Arabidopsis thaliana At1g56580/F25P12_18 (SVB)

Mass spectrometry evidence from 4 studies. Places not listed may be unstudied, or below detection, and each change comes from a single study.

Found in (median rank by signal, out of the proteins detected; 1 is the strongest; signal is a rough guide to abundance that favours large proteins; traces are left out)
- seed: rank 1800 of 7800 (1 study)
- rosette: rank 920 of 1600 (1 study)

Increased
- seeds of Arabidopsis thaliana accession Col-0; imbibed (48 h) vs after-ripened seeds, monosomal fraction: 5.5-fold (n=3)

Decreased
- rosette leaves of hydroponically grown Arabidopsis thaliana Col-0 plants; iron deficiency vs control: 1.8-fold (n=4)
- rosette leaves of hydroponically grown Arabidopsis thaliana Col-0 plants; simultaneous copper and iron deficiency vs control: 1.6-fold (n=4)
- seeds of Arabidopsis thaliana accession Cvi-0 vs seeds of Arabidopsis thaliana accession Col-0; Cvi-0 vs Col-0, imbibed seeds, monosomal fraction: 4.9-fold (n=3)
- seeds of Arabidopsis thaliana accession Cvi-0 vs seeds of Arabidopsis thaliana accession Col-0; Cvi-0 vs Col-0, imbibed seeds, polysomal fraction: 3.7-fold (n=3)